**SM 42:4;O2**

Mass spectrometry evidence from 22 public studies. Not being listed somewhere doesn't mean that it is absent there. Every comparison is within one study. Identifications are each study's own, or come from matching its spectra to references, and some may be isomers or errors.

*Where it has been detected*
- liver (Mus musculus) — 4 studies
- blood plasma (Homo sapiens) — 2 studies
- left ventricle (Homo sapiens) — 2 studies
- basal ganglia (Mus musculus) — 2 studies
- cerebellum (Mus musculus) — 2 studies
- cerebral cortex (Mus musculus) — 2 studies
- hippocampus (Mus musculus) — 2 studies
- hypothalamus (Mus musculus) — 2 studies
- medulla (Mus musculus) — 2 studies
- midbrain (Mus musculus) — 2 studies
- olfactory bulb (Mus musculus) — 2 studies
- pons (Mus musculus) — 2 studies
- thalamus (Mus musculus) — 2 studies
- blood plasma (Mus musculus) — 2 studies
- skeletal muscle (Danio rerio) — 1 study
- 22Rv1 cells (Homo sapiens) — 1 study
- MIA PaCa-2 cells (Homo sapiens) — 1 study
- blood (Homo sapiens) — 1 study
- white adipose tissue (Homo sapiens) — 1 study
- adrenal gland (Mus musculus) — 1 study
- ear skin (Mus musculus) — 1 study
- kidney (Mus musculus) — 1 study
- small intestine (Mus musculus) — 1 study
- testis (Mus musculus) — 1 study
- lung (Mus musculus) — 1 study
- lung (Mus musculus with Mycobacterium tuberculosis) — 1 study
- liver tumor (Mus musculus) — 1 study
- CD8+ T cells (Mus musculus) — 1 study
- mPDAC1 cells (Mus musculus) — 1 study
- pancreatic cancer cells (Mus musculus) — 1 study
- brain (Mus musculus) — 1 study
- blood serum (Rattus norvegicus) — 1 study
- blood plasma (Rattus norvegicus) — 1 study

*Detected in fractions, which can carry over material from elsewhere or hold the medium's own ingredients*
- skeletal muscle, mitochondria (Mus musculus) — 1 study

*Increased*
- activated OT-I CD8+ T cells from mice expanded in culture | phosphoethanolamine (1 day) vs control medium | 1.6x (n=5)
- activated OT-I CD8+ T cells from mice expanded in culture | phosphoethanolamine (3 days) vs control medium | 1.6x (n=5)
- activated OT-I CD8+ T cells from mice expanded in culture | phosphoethanolamine (5 days) vs control medium | 1.7x (n=5)
- kidney of 8-10 week old male C57BL/6J mice | Fads2 knockout vs wild type | 1.5x (n=3)
- mouse pancreatic ductal adenocarcinoma mPDAC1 cells cultured in RPMI | alpha-eleostearic acid (50 uM, 24 h) vs vehicle, in RPMI | 2.2x (n=3)
- mouse mPDAC1 pancreatic cancer cells cultured in TIFM (tumor interstitial fluid medium) | tung oil-BSA vs fatty acid-free BSA, cells in TIFM | 1.7x (n=3)

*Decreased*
- blood plasma of rats fed a high-fat diet vs blood plasma of rats fed a low-fat control diet | high-fat diet vs low-fat control diet, after meal | 1.7x (n=10)
- blood plasma of adult male FVB/NJ mice | streptozotocin-induced diabetes (16 weeks) vs non-diabetic vehicle | 1.6x (n=6)
- KrasG12D; Trp53-null mouse pancreatic ductal adenocarcinoma cells (mPDAC1) cultured in TIFM supplemented with 1.149 mM arginine | lipid-depleted vs lipid-replete serum, in TIFM + arginine | 1.6x (n=3)